== UBR7 Putative E3 ubiquitin-protein ligase UBR7, Homo sapiens [Q8N806] (entries 1 to 293 of 586) ==

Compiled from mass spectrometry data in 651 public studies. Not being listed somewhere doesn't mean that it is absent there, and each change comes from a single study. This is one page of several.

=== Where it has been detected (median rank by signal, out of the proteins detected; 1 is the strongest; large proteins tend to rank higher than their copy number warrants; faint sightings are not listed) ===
* SEM cells	rank 770 of 8100 (1 study)
* RC-K8 cells	rank 760 of 7800 (1 study)
* mammary xenograft tumor (Homo sapiens with Mus musculus)	rank 980 of 8100 (1 study)
* JJN-3 cells	rank 1100 of 8400 (1 study)
* OPM-2 cells	rank 1100 of 8100 (1 study)
* MOLT-4 cells	rank 920 of 5600 (2 studies, 890 to 950)
* NALM-6 cells	rank 1200 of 8100 (1 study)
* mammary epithelial and breast cancer cell lines	rank 920 of 4300 (1 study)
* WaGa cells (Homo sapiens with Merkel cell polyomavirus)	rank 950 of 4200 (1 study)
* MFM223 and MDA-MB-231 cells	rank 1200 of 6900 (1 study)
* lymphoma cell lines	rank 1500 of 9100 (1 study)
* GSC456 glioblastoma stem cells	rank 1300 of 7000 (1 study)
* PeTa cells	rank 950 of 3700 (1 study)
* ALL-SIL cells	rank 930 of 3300 (1 study)
* NCI-H660 cells	rank 1600 of 9500 (1 study)
* LP-1 cells	rank 1500 of 8100 (1 study)
* KG-1a cells	rank 1300 of 6000 (1 study)
* Merkel cell carcinoma xenograft tumor (Homo sapiens with Mus musculus)	rank 1800 of 11000 (1 study)
* Ewing sarcoma xenograft tumors (Homo sapiens with Mus musculus)	rank 1300 of 5600 (1 study)
* MelJuSo cells	rank 1500 of 6700 (1 study)
* Jurkat cells	rank 1400 of 6200 (17 studies, middle half 1300 to 1800)
* SK-MEL-147 cells	rank 1600 of 8000 (1 study)
* KARPAS-45 cells	rank 1100 of 3400 (1 study)
* OCI-Ly1 cells	rank 1600 of 7900 (1 study)
* KBM-7 cells	rank 1600 of 7500 (1 study)
* SK-MEL-2 cells	rank 1500 of 6600 (1 study)
* T2 cells	rank 1300 of 4700 (1 study)
* embryoid bodies	rank 1600 of 7200 (1 study)
* SW1990 cells	rank 1600 of 7000 (1 study)
* OECM-1 cells	rank 1600 of 6700 (1 study)
* HL-60 cells	rank 1500 of 5700 (3 studies, 1200 to 2900)
* CCRF-CEM cells	rank 1200 of 3600 (1 study)
* SUP-T1 cells	rank 1000 of 2700 (2 studies, 930 to 1200)
* HPB-ALL cells	rank 1200 of 3200 (1 study)
* bone marrow plasma cells	rank 1600 of 5900 (1 study)
* HSB-2 cells	rank 1200 of 3300 (1 study)
* mobilized peripheral blood CD34+ cells	rank 1900 of 8300 (1 study)
* giant cell tumor of bone cells	rank 1800 of 7000 (1 study)
* LM2 cells	rank 1800 of 7400 (1 study)
* LOUCY cells	rank 1300 of 3600 (1 study)
* EBC-1 cells	rank 1900 of 7100 (1 study)
* OMM2.5 cells	rank 1300 of 3400 (1 study)
* BLM cells	rank 2000 of 7700 (1 study)
* HaCaT cells (Homo sapiens with Human alphaherpesvirus 1)	rank 1700 of 5800 (1 study)
* Caco-2 cells	rank 1900 of 7100 (2 studies, 330 to 3400)
* LX-2 cells	rank 1900 of 7300 (2 studies, 1700 to 2200)
* Kasumi-1 cells	rank 1500 of 4500 (3 studies, 1400 to 2200)
* stem cell-derived cerebral organoids	rank 1700 of 5600 (1 study)
* neural progenitor cells	rank 2000 of 7300 (3 studies)
* 1BR3-hTERT cells	rank 2000 of 7400 (1 study)
* PEER cells	rank 1300 of 3400 (1 study)
* cultured breast cell line	rank 1900 of 6900 (1 study)
* P12-ICHIKAWA cells	rank 1300 of 3300 (1 study)
* MOLT-16 cells	rank 1400 of 3400 (1 study)
* MUTZ-3 cells	rank 1500 of 4200 (1 study)
* pancreatic cancer cells	rank 1900 of 6300 (1 study)
* osteosarcoma cells	rank 2000 of 7100 (1 study)
* ML-2 cells	rank 1800 of 5800 (1 study)
* CD34+ hematopoietic stem/progenitor cells	rank 2000 of 7000 (1 study)
* U1 cells (Homo sapiens with Human immunodeficiency virus 1)	rank 2000 of 6400 (1 study)
* PL-21 cells	rank 1800 of 5700 (1 study)
* BeWo b30 cells	rank 1500 of 4000 (1 study)
* MKL-1 cells (Homo sapiens with Merkel cell polyomavirus)	rank 1500 of 3900 (1 study)
* OCI cells	rank 1300 of 2900 (1 study)
* Flp-In 293 cells	rank 2200 of 7700 (1 study)
* glioma stem cells	rank 2100 of 7000 (3 studies, 1700 to 3700)
* Mono-Mac-6 cells	rank 2000 of 6000 (1 study)
* THP-1 cells	rank 2000 of 6000 (11 studies, middle half 1400 to 2500)
* LN-229 cells	rank 1400 of 2900 (1 study)
* leukemic stem/progenitor cells	rank 2300 of 7800 (1 study)
* iPSC-derived neuronal cells	rank 2200 of 7600 (1 study)
* U937 cells	rank 1900 of 5400 (6 studies, 1100 to 2300)
* OCI-AML2 cells	rank 1900 of 5200 (2 studies, 1600 to 2100)
* luminal progenitor cells	rank 2000 of 5800 (1 study)
* HCT-15 cells	rank 2000 of 5900 (2 studies, 950 to 3000)
* hematopoietic stem cells	rank 1500 of 3500 (1 study)
* SH-SY5Y cells	rank 2300 of 7500 (13 studies, middle half 1700 to 2900)
* OV81.2 cells	rank 2200 of 7200 (1 study)
* 143B cells	rank 1800 of 4500 (1 study)
* KG-1 cells	rank 2000 of 6000 (1 study)
* EOL-1 cells	rank 2000 of 5900 (1 study)
* SNU-C5 cells (Homo sapiens with Escherichia coli)	rank 2500 of 9100 (1 study)
* NCI-H929 cells	rank 2400 of 8500 (1 study)
* JeKo-1 cells	rank 2000 of 5500 (1 study)
* A549 cells (Homo sapiens with Severe acute respiratory syndrome coronavirus 2)	rank 2100 of 6000 (2 studies, 2000 to 2100)
* A549-hACE2 cells (Homo sapiens with Severe acute respiratory syndrome coronavirus 2)	rank 2200 of 6700 (1 study)
* MM6 cells	rank 2100 of 5900 (1 study)
* H1975 cells	rank 1500 of 3000 (1 study)
* MCF7 and T47D cells	rank 2300 of 7400 (1 study)
* T24 cells	rank 2000 of 5700 (3 studies, 300 to 3100)
* RKO cells	rank 2100 of 5900 (7 studies, 460 to 3000)
* activated CD4+ T cells	rank 1600 of 3400 (1 study)
* MAST109 cells	rank 2500 of 8700 (1 study)
* OCI-AML5 cells	rank 2100 of 5900 (1 study)
* Ishikawa cells	rank 2000 of 5400 (2 studies, 1600 to 2400)
* LN-18 cells	rank 1300 of 2300 (1 study)
* COR-L24 cells	rank 2500 of 8500 (1 study)
* HMy2.C1R cells	rank 2400 of 7700 (1 study)
* colon cancer cells	rank 2200 of 6100 (1 study)
* SW48 cells	rank 1600 of 3400 (1 study)
* Panc 10.05 cells	rank 2100 of 5500 (1 study)
* DAOY cells	rank 2100 of 5900 (2 studies, 1600 to 2700)
* HEK293 Flp-In cells	rank 2600 of 8400 (1 study)
* T cells	rank 1800 of 4400 (3 studies, 1000 to 2100)
* SNU-C5 cells	rank 2500 of 8000 (1 study)
* SET-2 cells	rank 2200 of 5900 (1 study)
* SW1463 cells	rank 2600 of 8600 (1 study)
* A673 cells	rank 2200 of 5900 (2 studies, 1800 to 2500)
* NCI-H1568 cells	rank 2400 of 7200 (1 study)
* A549-hACE2 cells	rank 2300 of 6700 (1 study)
* HK-2 cells (Homo sapiens with Severe acute respiratory syndrome coronavirus 2)	rank 1900 of 4300 (1 study)
* A549 cells (Homo sapiens with Simian adenovirus Y25 with Severe acute respiratory syndrome coronavirus 2)	rank 2300 of 6400 (1 study)
* induced regulatory T cells	rank 1700 of 3500 (1 study)
* Ewing sarcoma cells	rank 2500 of 7300 (1 study)
* KYSE-270 cells	rank 2600 of 8300 (1 study)
* UT-7 cells	rank 2200 of 5900 (1 study)
* NCH82 cells	rank 1500 of 2600 (1 study)
* HEK293 cells	rank 2400 of 6500 (38 studies, middle half 2000 to 2900)
* T47D cells	rank 2200 of 5600 (5 studies, 2000 to 2500)
* astrocytes	rank 1400 of 2400 (1 study)
* A-498 cells	rank 2500 of 7400 (1 study)
* CD34+ bone marrow cells	rank 1900 of 4100 (1 study)
* MCF-7 cells	rank 2300 of 6100 (22 studies, middle half 1700 to 2600)
* thymus	rank 1600 of 3100 (1 study)
* SIG-M5 cells	rank 2300 of 5800 (1 study)
* H460 cells	rank 2000 of 4800 (2 studies, 1300 to 2800)
* ventricular zone	rank 1500 of 2600 (1 study)
* fibroblasts (Homo sapiens with Murine respirovirus)	rank 2600 of 7300 (1 study)
* IMR-90 cells	rank 2600 of 7500 (1 study)
* SD-1 cells	rank 2300 of 5700 (1 study)
* KM12 cells	rank 2500 of 6700 (1 study)
* EA.hy926 cells	rank 2700 of 7900 (2 studies, 2000 to 3400)
* SK-BR-3 cells	rank 2300 of 5700 (2 studies, 1400 to 3200)
* HT-1080 cells	rank 2200 of 5000 (5 studies, 1300 to 3500)
* GP2d cells	rank 2400 of 6200 (1 study)
* BJ-5ta cells	rank 2500 of 6400 (1 study)
* MOLM-13 cells	rank 2300 of 5800 (3 studies, 1600 to 3400)
* THP-1 cells (Homo sapiens with Semliki Forest virus)	rank 2200 of 4900 (1 study)
* HEK293T cells	rank 2300 of 5700 (35 studies, middle half 2000 to 2700)
* A549-ACE2 cells (Homo sapiens with Severe acute respiratory syndrome coronavirus 2)	rank 2200 of 5200 (3 studies, 2200 to 2800)
* H1299 cells	rank 2600 of 7300 (3 studies, 2000 to 3200)
* MNT-1 cells	rank 2400 of 5800 (2 studies, 1400 to 3300)
* HEL cells	rank 2300 of 5500 (1 study)
* LS1034 cells	rank 2800 of 7900 (1 study)
* AMO-1 cells	rank 2000 of 3900 (2 studies, 1300 to 2600)
* medulloblastoma	rank 2700 of 7700 (2 studies, 1900 to 3600)
* neuroblastoma cells	rank 1900 of 3800 (1 study)
* OCI-AML3 cells	rank 2100 of 4300 (3 studies, 740 to 2300)
* SK-N-SH cells (Homo sapiens with Severe acute respiratory syndrome coronavirus 2)	rank 2100 of 4600 (1 study)
* Mast97 cells	rank 3000 of 8700 (1 study)
* MDA-MB-231-LM2 cells	rank 2400 of 5600 (1 study)
* Burkitt lymphoma tumor	rank 2200 of 4900 (1 study)
* testis	rank 2400 of 5700 (1 study)
* 293T cells (Homo sapiens with Severe acute respiratory syndrome coronavirus 2)	rank 2800 of 7600 (1 study)
* cervical squamous cell carcinoma cells	rank 2500 of 6300 (1 study)
* LM3 cells	rank 2300 of 5300 (1 study)
* double-positive cells	rank 2400 of 5800 (1 study)
* SaOS-2 cells	rank 2700 of 7000 (1 study)
* TEX cells	rank 2600 of 6800 (1 study)
* MRC-5 cells	rank 1900 of 3500 (1 study)
* SK-N-BE(2) cells (Homo sapiens with Human alphaherpesvirus 3)	rank 2400 of 5600 (1 study)
* U2OS cells	rank 2600 of 6700 (11 studies, middle half 2300 to 3300)
* neural stem cells	rank 3000 of 8400 (2 studies, 2900 to 3000)
* SW480 cells	rank 2700 of 6900 (7 studies, 1300 to 3100)
* NCI-H1975 cells	rank 2900 of 7900 (1 study)
* tumor pericytes	rank 2400 of 5600 (1 study)
* CD8+ CAR-T cells	rank 2600 of 6400 (1 study)
* 293T cells	rank 2900 of 7600 (1 study)
* AML cells	rank 2500 of 5800 (4 studies, 2200 to 4000)
* PNT1A cells	rank 2400 of 5300 (1 study)
* neuroepithelial stem cells	rank 1900 of 3200 (1 study)
* MO3.13 cells	rank 1700 of 2600 (2 studies, 1300 to 2100)
* iPSC-derived astrocytes (Homo sapiens with JC polyomavirus)	rank 2900 of 7600 (1 study)
* LPS141 cells	rank 2700 of 6600 (1 study)
* trophectoderm-like cells	rank 3100 of 8600 (1 study)
* 22Rv1 cells	rank 2400 of 5200 (7 studies, 1600 to 3200)
* HPNE cells	rank 2400 of 4900 (1 study)
* QBI-293 cells	rank 2800 of 7000 (1 study)
* DLD-1 cells	rank 2700 of 6400 (4 studies, 2000 to 3300)
* VCaP cells	rank 2800 of 7100 (1 study)
* NCI-H292 cells	rank 2600 of 6000 (1 study)
* PLB-985 cells	rank 2600 of 5900 (1 study)
* HAP1 cells	rank 2900 of 7100 (10 studies, middle half 2300 to 3200)
* MEL202 R625G-DEG cells	rank 3000 of 7900 (1 study)
* PC-3 cells	rank 2800 of 6600 (8 studies, middle half 2500 to 3200)
* SW480 and SW620 cells	rank 2100 of 3700 (1 study)
* iPSC-derived neural cells	rank 3100 of 8300 (1 study)
* embryonic stem cells	rank 3100 of 8100 (4 studies, 2200 to 3400)
* MEG-01 cells	rank 2900 of 7300 (2 studies, 2400 to 3400)
* HEK293A cells	rank 2300 of 4400 (1 study)
* MM.1S cells	rank 2800 of 6900 (4 studies, 2100 to 3300)
* SW620 cells	rank 2800 of 6700 (4 studies, 2200 to 3600)
* NB4 cells	rank 2600 of 6000 (1 study)
* U-87 MG cells	rank 3100 of 7900 (2 studies, 3000 to 3100)
* kidney organoids	rank 2000 of 3500 (1 study)
* TT cells	rank 3100 of 8100 (1 study)
* HFFF-TERT fibroblasts (Homo sapiens with Vaccinia virus)	rank 2900 of 6900 (2 studies)
* SQ20B cells	rank 2000 of 3200 (1 study)
* RS4;11 cells	rank 2700 of 5800 (1 study)
* 92-1 cells	rank 1900 of 2900 (1 study)
* K029A cells	rank 2800 of 6600 (1 study)
* K562 cells	rank 2900 of 6900 (17 studies, middle half 2400 to 3600)
* HFFF-TERT fibroblasts	rank 2900 of 6900 (2 studies)
* urothelial tumor cells	rank 2100 of 3700 (1 study)
* BE(2)-C cells	rank 3000 of 7400 (1 study)
* T-ALL cells	rank 3000 of 7500 (1 study)
* HCT116 cells	rank 2700 of 6000 (25 studies, middle half 2300 to 3100)
* lymphoblastoid cells	rank 2100 of 3600 (2 studies, 1600 to 2600)
* T-REx-293 cells	rank 3300 of 8900 (1 study)
* UM-UC-3 cells	rank 2300 of 4100 (2 studies, 2100 to 2400)
* PANC-1 cells	rank 3000 of 7200 (4 studies, 1300 to 4100)
* induced pluripotent stem cells	rank 3100 of 7800 (12 studies, middle half 2400 to 3300)
* MV4-11 cells	rank 2800 of 6300 (6 studies, 840 to 3300)
* patient-derived glioblastoma cells	rank 2300 of 4100 (1 study)
* NCI-H2030 cells	rank 2700 of 5600 (2 studies, 2300 to 3100)
* renal proximal tubular epithelial cells (Homo sapiens with BK polyomavirus)	rank 3100 of 7500 (1 study)
* SUM159PT cells	rank 2800 of 6000 (4 studies, 2000 to 3500)
* HaCaT cells	rank 3300 of 8400 (3 studies, 1700 to 3900)
* LS180 cells	rank 3800 of 11000 (1 study)
* pericytes (Homo sapiens with Human immunodeficiency virus 1 with Severe acute respiratory syndrome coronavirus 2)	rank 2900 of 6500 (1 study)
* naive pluripotent stem cells	rank 2400 of 4300 (1 study)
* H9 embryonic stem cells	rank 2400 of 4600 (1 study)
* prostate cancer cells	rank 3300 of 8400 (2 studies, 3200 to 3400)
* DU145 cells	rank 2900 of 6200 (2 studies, 2700 to 3000)
* KCNR cells	rank 3400 of 8700 (1 study)
* HFFF-TERT fibroblasts (Homo sapiens with human cytomegalovirus)	rank 2800 of 5800 (1 study)
* A549 cells	rank 3100 of 7200 (17 studies, middle half 2700 to 3800)
* SK-N-BE(2)-C cells	rank 2500 of 4700 (1 study)
* A2780 cells	rank 3200 of 7600 (2 studies, 2400 to 4000)
* ME-1 cells	rank 2800 of 5800 (1 study)
* neurons	rank 2800 of 5800 (1 study)
* WM239A cells	rank 3100 of 7200 (1 study)
* bone marrow mesenchymal stem cells	rank 3100 of 7100 (1 study)
* KM12L4a cells	rank 2800 of 5600 (1 study)
* BT-549 cells	rank 3100 of 7000 (3 studies, 2400 to 3100)
* melanoma	rank 3200 of 7400 (2 studies, 1400 to 5000)
* differentiated neural progenitor cells	rank 2800 of 5900 (1 study)
* A549-ACE2 cells	rank 2800 of 5700 (3 studies, 2200 to 3700)
* osteoblasts	rank 3100 of 7100 (1 study)
* pericytes (Homo sapiens with Severe acute respiratory syndrome coronavirus 2)	rank 3000 of 6500 (1 study)
* A549 cells (Homo sapiens with Influenza A virus)	rank 3500 of 8800 (2 studies, 3200 to 3800)
* hTERT RPE-1 cells	rank 3200 of 7100 (3 studies, 1300 to 3500)
* A431/CCKBR cells	rank 2200 of 3500 (1 study)
* MDA-MB-231 cells	rank 2800 of 5700 (22 studies, middle half 2000 to 3200)
* urothelial cells (Homo sapiens with BK polyomavirus)	rank 3300 of 7500 (1 study)
* VL-17A cells	rank 2900 of 6100 (1 study)
* CD4+ CAR-T cells	rank 2700 of 5100 (1 study)
* HEL92.1.7 cells	rank 2900 of 5800 (1 study)
* GAMG cells	rank 3200 of 7000 (2 studies, 2400 to 3900)
* AC16 cells (Homo sapiens with Severe acute respiratory syndrome coronavirus 2)	rank 2500 of 4400 (1 study)
* THP-1 macrophages	rank 2700 of 5200 (4 studies, 2500 to 3000)
* iPSC-derived neurons	rank 3300 of 7500 (4 studies, 2600 to 5300)
* SCC13 cells	rank 2500 of 4400 (1 study)
* SKM-1 cells	rank 3000 of 6000 (1 study)
* ovarian clear cell carcinoma cells	rank 3000 of 6100 (1 study)
* iPSC-derived microglia	rank 3100 of 6500 (1 study)
* renal proximal tubular epithelial cells	rank 3300 of 7500 (1 study)
* lung adenocarcinoma cells	rank 3200 of 7100 (2 studies, 1400 to 5100)
* NB1 cells	rank 3500 of 8300 (2 studies, 3400 to 3600)
* Ramos cells	rank 2900 of 5500 (4 studies, 1400 to 4200)
* SK-MEL-28 cells	rank 4000 of 11000 (1 study)
* bladder cancer cell lines	rank 2700 of 4900 (1 study)
* H441 cells	rank 3400 of 7700 (2 studies, 3100 to 3700)
* urothelial tumoroids	rank 2400 of 3800 (1 study)
* MDA-MB-468 cells	rank 4100 of 11000 (1 study)
* HFFF2 cells (Homo sapiens with Human betaherpesvirus 5)	rank 3200 of 6800 (1 study)
* trophoblast stem cells	rank 2800 of 5200 (2 studies, 2600 to 3000)
* RPMI-8226 cells	rank 3100 of 6200 (2 studies, 2600 to 3600)
* Huh7 cells (Homo sapiens with Severe acute respiratory syndrome coronavirus 2)	rank 3000 of 5900 (2 studies, 2100 to 3900)
* OMM2.3 cells	rank 2200 of 3300 (1 study)
* SK-OV-3 cells	rank 2600 of 4400 (2 studies, 1800 to 3300)
* fibroblasts (Homo sapiens with human cytomegalovirus)	rank 3200 of 6600 (1 study)
* breast tumor	rank 2600 of 4500 (2 studies, 2000 to 3200)
* CD4+ T cells	rank 3500 of 7700 (2 studies, 2200 to 4700)
* BT-474 cells	rank 3000 of 5800 (4 studies, 2200 to 3300)
* HT-29 cells	rank 3400 of 7500 (5 studies, 2200 to 4700)
* OVCAR-3 cells	rank 3700 of 8700 (2 studies, 3200 to 4100)
* SK-N-BE(2) cells	rank 3200 of 6600 (2 studies, 2500 to 3800)
* AML blasts	rank 3000 of 5800 (2 studies, 2900 to 3200)
* iPSC-derived cardiomyocytes	rank 3700 of 8600 (2 studies, 3100 to 4200)
* urothelial cells	rank 3400 of 7500 (1 study)
* tumor	rank 3100 of 6200 (1 study)
* glioblastoma cells	rank 3300 of 6800 (4 studies, 2000 to 4200)
* EGI-1 cells	rank 3000 of 5800 (1 study)
* PSN1 cells	rank 3800 of 8900 (1 study)
* medulloblastoma tumor	rank 3700 of 8300 (1 study)
* fibroblasts (Homo sapiens with Human betaherpesvirus 5)	rank 3300 of 6900 (1 study)
* pluripotent stem cell-derived neurons	rank 2600 of 4100 (1 study)
* AsPC-1 cells	rank 3300 of 6700 (1 study)
* germinal vesicle oocytes	rank 3200 of 6000 (1 study)
* HFFF-TERT fibroblasts (Homo sapiens with Human betaherpesvirus 5)	rank 3400 of 7000 (2 studies, 2700 to 4100)
* mesenchymal stem cells	rank 3400 of 6900 (2 studies)
* memory T cells	rank 3000 of 5500 (1 study)